== PE 18:0_14:0 ==

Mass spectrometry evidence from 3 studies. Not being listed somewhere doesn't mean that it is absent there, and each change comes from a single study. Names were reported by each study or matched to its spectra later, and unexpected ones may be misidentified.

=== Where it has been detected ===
• MCF-7 cells (Homo sapiens) | 1 study
• T-47D cells (Homo sapiens) | 1 study
• A549 cells (Homo sapiens) | 1 study
• bone marrow-derived macrophages (Mus musculus) | 1 study

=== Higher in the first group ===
• bone marrow-derived macrophages from male C57BL/6J mice; TLR2 ligand (48 h) vs untreated: 1.8-fold (n=4)
• bone marrow-derived macrophages from male C57BL/6J mice; TLR7 ligand (48 h) vs untreated: 3.1-fold (n=4)
• bone marrow-derived macrophages from male C57BL/6J mice; TLR9 ligand (48 h) vs untreated: 3.2-fold (n=4)
• bone marrow-derived macrophages differentiated in culture from C57BL/6J mice; TLR7 ligand (24 h) vs untreated: 2.1-fold (n=4)
• bone marrow-derived macrophages differentiated in culture from C57BL/6J mice; TLR9 ligand (24 h) vs untreated: 1.7-fold (n=4)
• bone marrow-derived macrophages differentiated in culture from C57BL/6J mice; TLR2 ligand (48 h) vs untreated: 3.4-fold (n=4)
• bone marrow-derived macrophages differentiated in culture from C57BL/6J mice; TLR3 ligand (48 h) vs untreated: 1.5-fold (n=4); this study has 3 more such comparisons
• bone marrow-derived macrophages from C57BL/6J mice; TLR2 ligand (48 h) vs untreated, wild type: quantified only in WT TLR2 (n=4)
• bone marrow-derived macrophages from C57BL/6J mice; TLR2 ligand (48 h) vs untreated, TRIF knockout: quantified only in TRIFKO TLR2 (n=4)
• bone marrow-derived macrophages from C57BL/6J mice; TLR2 ligand (48 h) vs untreated: 2.7-fold (n=4)
• bone marrow-derived macrophages from C57BL/6J mice; TLR4 ligand (48 h) vs untreated: 2.2-fold (n=4)
• bone marrow-derived macrophages from C57BL/6J mice; TLR7 ligand (48 h) vs untreated: 4-fold (n=4)
• bone marrow-derived macrophages from C57BL/6J mice; TLR9 ligand (48 h) vs untreated: 3.1-fold (n=4)
• bone marrow-derived macrophages from C57BL/6J mice; TLR4 ligand (48 h) vs untreated, in MyD88 knockout: 2.2-fold (n=4)
• bone marrow-derived macrophages from C57BL/6J mice, wild-type; TLR4 ligand vs untreated: 2.4-fold (n=4)
• bone marrow-derived macrophages from C57BL/6J mice, wild-type; TLR4 ligand plus interferon-gamma vs untreated: 1.7-fold (n=4)
• bone marrow-derived macrophages from C57BL/6J mice, IFNAR knockout; interferon-gamma vs untreated, in IFNAR knockout cells: 1.7-fold (n=4)
• bone marrow-derived macrophages from C57BL/6J mice, IFNAR knockout; TLR4 ligand vs untreated, in IFNAR knockout cells: 2.3-fold (n=4)

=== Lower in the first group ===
• human MCF-7 breast cancer cells; giredestrant plus palbociclib (7 days) vs DMSO: 1.7-fold (n=4)